== Mucin-5B (MUC5B) in Homo sapiens ==

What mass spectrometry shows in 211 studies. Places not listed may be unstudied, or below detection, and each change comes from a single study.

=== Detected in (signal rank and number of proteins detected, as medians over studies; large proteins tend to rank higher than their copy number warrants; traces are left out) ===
uterine fluid: #2 of 2400 (1 study)
endometrial organoids: #7 of 1100 (1 study)
sputum: #7 of 960 (5 studies, 1 to 26)
saliva (microbial community with Homo sapiens): #11 of 1200 (2 studies, 9 to 13)
maternal-fetal contact region: #11 of 1200 (1 study)
honeycomb cyst airway: #31 of 3500 (1 study)
saliva: #14 of 500 (16 studies, middle half 8 to 24)
cervix: #14 of 460 (1 study)
nasal epithelium ALI culture: #73 of 4300 (1 study)
nasal mucosa: #92 of 4000 (1 study)
nasal epithelium ALI culture (Homo sapiens with Severe acute respiratory syndrome coronavirus 2): #110 of 4300 (1 study)
olfactory mucosa: #110 of 3300 (1 study)
tumor: #160 of 6200 (1 study)
A549-hACE2 cells: #190 of 6700 (1 study)
bronchoalveolar lavage fluid: #110 of 1800 (5 studies, 2 to 170)
A549-hACE2 cells (Homo sapiens with Severe acute respiratory syndrome coronavirus 2): #220 of 6700 (1 study)
amniotic fluid: #110 of 1700 (2 studies, 77 to 150)
MCF7 and T47D cells: #250 of 7400 (1 study)
bile: #170 of 2000 (2 studies, 120 to 230)
RERF-LC-KJ cells: #220 of 3300 (1 study)
nasal secretions: #170 of 1400 (1 study)
dental plaque (microbial community with Homo sapiens): #230 of 2500 (1 study)
gingival crevicular fluid (Homo sapiens with microbial community): #250 of 2500 (1 study)
small airway: #260 of 2600 (1 study)
feces: #130 of 610 (1 study)
bronchoalveolar lavage fluid (Homo sapiens with Severe acute respiratory syndrome coronavirus 2): #140 of 720 (1 study)
upper respiratory tract swabs (Homo sapiens with Severe acute respiratory syndrome coronavirus 2): #200 of 1200 (1 study)
ovarian carcinoma: #400 of 4400 (1 study)
gingival crevicular fluid: #180 of 880 (1 study)
pancreatic tumor epithelium: #350 of 3200 (1 study)
bronchial epithelial cells: #460 of 3700 (1 study)
air-liquid interface bronchial epithelial cultures (Homo sapiens with Rhinovirus C): #330 of 1900 (1 study)
feces (microbial community with Homo sapiens): #170 of 500 (2 studies, 69 to 280)
transplanted colon organoids: #590 of 4700 (1 study)
pancreatic ductal adenocarcinoma xenograft (Homo sapiens with Mus musculus): #500 of 2800 (1 study)
stool: #180 of 370 (1 study)
bile duct: #510 of 2800 (2 studies, 340 to 680)
colon goblet cells: #830 of 6800 (1 study)
alveoli: #380 of 1400 (1 study)
pancreatic tumor: #730 of 5100 (4 studies, 570 to 1600)
colorectal adenoma: #750 of 5200 (2 studies, 370 to 1100)
lung: #870 of 5800 (5 studies, 270 to 4000)
LS180 cells: #1200 of 11000 (1 study)
prostate cancer organoids: #970 of 7100 (1 study)
lung adenocarcinoma cells: #970 of 5600 (3 studies, 620 to 3700)
semen: #350 of 720 (1 study)
urine: #510 of 1500 (9 studies, middle half 310 to 700)
gastric tumor stroma: #540 of 1500 (1 study)
epithelium overlying fibroblastic foci: #700 of 2500 (1 study)
A549-ACE2 cells (Homo sapiens with Severe acute respiratory syndrome-related coronavirus): #1100 of 4800 (1 study)
A549-ACE2 cells: #1100 of 5300 (2 studies, 1000 to 1200)
pancreatic stroma: #1200 of 5300 (1 study)
oral squamous cell carcinoma tissue: #700 of 1700 (1 study)
arterial media: #450 of 670 (1 study)
pancreas: #1400 of 6300 (2 studies, 49 to 2700)
esophagus: #1200 of 4600 (4 studies, 720 to 1500)
colon mucosa: #1200 of 4200 (3 studies, 1100 to 2200)
sperm: #1200 of 4500 (4 studies, 170 to 2700)
A549 cells (Homo sapiens with Simian adenovirus Y25 with Severe acute respiratory syndrome coronavirus 2): #1500 of 6400 (1 study)
A549-ACE2 cells (Homo sapiens with Severe acute respiratory syndrome coronavirus 2): #1400 of 5500 (2 studies, 1000 to 1800)
H1944 cells: #1000 of 2700 (1 study)
NUGC-4 cells: #1000 of 2300 (1 study)
colorectal cancer organoids: #1800 of 6200 (1 study)
colon: #1700 of 4600 (4 studies, 650 to 2700)
metastatic pancreatic ductal adenocarcinoma tumor: #2200 of 7000 (1 study)
lung tumor: #1800 of 4700 (5 studies, 670 to 3600)
tonsil: #1300 of 2200 (1 study)
ovarian tumor: #2400 of 7700 (2 studies, 240 to 4600)
A549 cells: #2200 of 6400 (13 studies, middle half 1500 to 2700)
PC-3 cells: #2400 of 7200 (4 studies, 1900 to 4900)
MCF7 cells: #2200 of 5600 (12 studies, middle half 860 to 3300)
exocrine pancreas parenchyma: #2200 of 5900 (1 study)
liver metastasis: #2500 of 7000 (1 study)
breast tumor: #2300 of 5700 (2 studies, 2200 to 2400)
Burkitt lymphoma tumor: #2100 of 4900 (1 study)
head and neck squamous cell carcinoma tumor: #3100 of 9200 (1 study)
intestine: #1600 of 2600 (1 study)
HT-29 cells: #3200 of 9400 (2 studies, 3000 to 3500)
colorectal tumor: #2800 of 6100 (3 studies, 2600 to 3500)
colon organoids: #3300 of 7500 (1 study)
A549 cells (Homo sapiens with Severe acute respiratory syndrome coronavirus 2): #2900 of 5500 (2 studies, 1800 to 3900)
breast: #3200 of 6600 (2 studies, 1400 to 4900)
Hs 578T cells: #3200 of 5500 (1 study)
oral squamous cell carcinoma: #3000 of 4600 (1 study)
MDA-MB-231 cells: #3400 of 5700 (3 studies, 1100 to 4800)
iPSC-derived astrocytes (Homo sapiens with JC polyomavirus): #3900 of 7600 (1 study)
pancreatic neuroendocrine neoplasm: #3900 of 7000 (1 study)
choroid plexus organoids: #3700 of 6300 (1 study)
LM2 cells: #4100 of 7100 (1 study)
KM12 cells: #4400 of 6700 (1 study)
T47D cells: #4800 of 6900 (1 study)
1321N1 cells: #6000 of 11000 (1 study)
iPSC-derived dopaminergic neurons: #5600 of 8800 (1 study)
HCT116 cells: #6500 of 11000 (1 study)
HEK293 cells: #6700 of 11000 (1 study)
MDA-MB-468 cells: #6800 of 11000 (1 study)
SK-MEL-28 cells: #7000 of 11000 (1 study)

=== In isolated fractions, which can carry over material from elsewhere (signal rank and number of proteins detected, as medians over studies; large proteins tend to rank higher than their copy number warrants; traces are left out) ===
saliva, extracellular vesicles: #1 of 660 (3 studies, 1 to 53)
bronchial epithelial cells, mucus: #10 of 4000 (1 study)
bronchial epithelial cells, apical secretome: #4 of 500 (1 study)
nasal epithelial cells, mucus: #21 of 4000 (1 study)
bronchoalveolar lavage fluid, depleted of abundant proteins: #22 of 1200 (2 studies, 6 to 38)
H3255 cells, culture medium: #19 of 840 (1 study)
AsPC-1 cells, culture medium: #31 of 1300 (1 study)
amniotic fluid, extracellular vesicles: #55 of 3400 (3 studies, 13 to 190)
seminal plasma, extracellular vesicles: #35 of 720 (1 study)
wastewater, soluble fraction (Homo sapiens with Sus scrofa with Gallus gallus with Bos taurus with Rattus norvegicus with Mus musculus): #66 of 620 (1 study)
salivary pellicle, pellicle: #64 of 450 (1 study)
amniotic fluid, depleted of abundant proteins (Homo sapiens with Human cytomegalovirus): #120 of 960 (1 study)
endometrial tumor, extracellular vesicles: #120 of 900 (1 study)
neutrophils, neutrophil extracellular traps: #120 of 640 (1 study)
A549 cells, culture medium: #190 of 1400 (3 studies, 4 to 300)
urine, extracellular vesicles: #170 of 1100 (3 studies, 140 to 210)
MDA-MB-231 cells, culture medium: #300 of 2700 (1 study)
MCF-7 cells, extracellular vesicles: #280 of 2100 (3 studies, 50 to 290)
HCC4006 cells, culture medium: #180 of 850 (1 study)
HCC4011 cells, culture medium: #190 of 850 (1 study)
H2228 cells, culture medium: #340 of 1300 (1 study)
PC-3 cells, extracellular vesicles: #450 of 2100 (2 studies, 76 to 820)
colorectal cancer organoids, culture medium: #660 of 3700 (1 study)

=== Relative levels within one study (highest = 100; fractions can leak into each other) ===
HCC1569 cells 100, MCF7 cells 40, LCC2 cells 32, BT-549 cells 15, down to HCC1187 cells 10
MCF7 cells 100, CAL-51 cells 20, HCC1419 cells 19, BT-20 cells 15, down to MDA-MB-157 cells 12
HCC2157 cells 100, MDA-MB-453 cells 41, HCC1937 cells 40, MDA-MB-468 cells 39, down to BT-549 cells 36
MCF7 cells extracellular vesicles 100, ZR-75 cells extracellular vesicles 10, MDA-MB-231 cells extracellular vesicles 8, MDA-MB-453 cells extracellular vesicles 4

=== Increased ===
albumin-depleted amniotic fluid from pregnant women; about 26 weeks vs about 20 weeks of gestation: 2.3x (n=7)
albumin-depleted amniotic fluid from pregnant women; about 31-33 weeks vs about 20 weeks of gestation: 2.2x (n=7)
extracellular vesicles isolated from human amniotic fluid; term vs second trimester gestation: 68x (n=6)
fresh-frozen tumour tissue from patients with liver or bile duct cancers; perihilar cholangiocarcinoma vs intrahepatic cholangiocarcinoma on normal liver: 7.8x (n=5)
extracellular vesicles isolated by size-exclusion chromatography from bronchoalveolar lavage fluid of adults; COPD patients vs healthy controls: 8.1x (n=11)
human Calu-3 lung adenocarcinoma cells; alpha variant SARS-CoV-2 (7 days) vs not infected: 1.5x (n=3)
goblet cells of human colon organoids grown in vitro vs stem cells of human colon organoids grown in vitro; goblet cells vs stem cells: 2x (n=3)
human colorectal cancer patient-derived organoid cells; IKKα knockout vs wild type: quantified only in IKKα knockout (n=3)
secreted proteins in conditioned medium of cultured human cells; STM METTL3 inhibitor vs DMSO: 3x (n=4)
cultured human cells; STM METTL3 inhibitor vs DMSO: 1.5x (n=4)
microdissected parenchymal regions of pancreas from pancreatic ductal adenocarcinoma patients; neoplastic parenchyma vs histologically healthy acinar parenchyma: 16x (n=9)
insoluble ECM fraction of human lung tissue; idiopathic pulmonary fibrosis vs non-ILD control: 12x (n=5)
soluble protein fraction of human lung tissue; idiopathic pulmonary fibrosis vs non-ILD control: 63x (n=5)
airway cells laser-microdissected from human lung tissue sections; fibrotic honeycomb airways vs non-fibrotic control airways: 56x (n=6)
airway cells laser-microdissected from human lung tissue sections; fibrotic honeycomb airways vs fibrotic uninvolved airways: 22x (n=10)
formalin-fixed paraffin-embedded pancreas tissue from people; pancreatic ductal adenocarcinoma vs normal: quantified only in ductal adenocarcinoma (n=9)
human PC3 prostate cancer cells vs human RWPE-1 benign prostate epithelial cells; PC3 prostate cancer cells vs benign RWPE-1 cells, both in MEM: 9.6x (n=3)
laser-microdissected cells from formalin-fixed prostate tissue of a patient with signet ring cell carcinoma; signet ring carcinoma cells vs non-cancerous epithelial cells: 32x (n=3)
saliva of adults with stage III grade C periodontitis; 6 months after non-surgical periodontal treatment vs before treatment: 1.8x (n=10)
sputum of adults and adolescents; primary ciliary dyskinesia vs cystic fibrosis before therapy: 1.9x (n=29)

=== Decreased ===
human A549 cells; PR8 wild-type influenza A virus infection vs mock: quantified only in mock (n=6)
human A549-ACE2 cells; tubercidin vs DMSO, SARS-CoV infected: 1.6x (n=4)
human A549-ACE2 cells; tubercidin vs DMSO, SARS-CoV-2 infected: 1.5x (n=4)
human A549-ACE2 cells; SARS-CoV-2 infection (24 h) vs uninfected: 1.5x (n=2)
human BT474 breast cancer cells; 20 µM E2 vs untreated: 4.8x (n=4)
human HCC827 lung adenocarcinoma cells; gefitinib-resistant HCC827/GR vs parental HCC827: quantified only in HCC827 parental (n=3)
formalin-fixed paraffin-embedded liver tissue from patients with hepatocellular carcinoma; lymphocyte-rich hepatocellular carcinoma vs adjacent normal tissue: quantified only in adjacent normal (n=13)
early-stage non-small cell lung cancer tumours; squamous cell carcinoma vs adenocarcinoma: 2.3x (n=32)
early-stage non-small cell lung cancer tumours; large cell carcinoma vs adenocarcinoma: 2.4x (n=22)
early-stage non-small cell lung cancer tumours; large cell neuroendocrine carcinoma vs adenocarcinoma: 2.1x (n=10)
human MCF7 breast cancer cells; STARD7 shRNA knockdown vs control shRNA: 2.3x (n=3)
single human MDA cells; fixed for 24 h (1) vs fresh: 1.6x (n=19)
human NCI-H1944 lung adenocarcinoma cells; IFN-γ (24 h) vs no IFN-γ, both with negative control siRNA: 1.5x (n=3)
human NCI-H1944 lung adenocarcinoma cells; IFN-γ (48 h) vs no IFN-γ, both with negative control siRNA: 1.4x (n=3)

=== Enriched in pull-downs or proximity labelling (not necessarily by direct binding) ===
StcE E447D mucin pull-downs from human Capan-2 pancreatic cancer cell lysate vs human Capan-2 pancreatic cancer cell lysate; StcE E447D pull-down vs unenriched lysate: 27x (n=3)

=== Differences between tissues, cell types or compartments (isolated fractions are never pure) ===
laser-capture microdissected formalin-fixed lung tissue from humans; fibroblastic foci vs IPF alveoli: 9.9x lower (n=12)
Homo sapiens; MCF-7 vs HEK293 cells: 30x higher (n=3)
Homo sapiens extracellular vesicles; MDA-MB-231 exosomes vs MCF7 exosomes: 8x lower (n=4)
Homo sapiens extracellular vesicles; MDA-MB-453 exosomes vs MCF7 exosomes: 16x lower (n=4)
Homo sapiens extracellular vesicles; ZR-75 exosomes vs MCF7 exosomes: 7.2x lower (n=4)